TSNAX – Uncharacterized protein, Cavia porcellus

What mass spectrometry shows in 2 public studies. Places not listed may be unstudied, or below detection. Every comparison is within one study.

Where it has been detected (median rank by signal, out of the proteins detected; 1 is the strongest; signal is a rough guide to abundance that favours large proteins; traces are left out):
• retina — no. 1900 of 6600 (1 study)
• choroid — no. 3100 of 6700 (1 study)
• sclera — no. 3100 of 6100 (1 study)

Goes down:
• aortic constriction plus isoproterenol heart failure vs sham control, in left ventricle free wall of guinea pig hearts: 1.4× (n=4)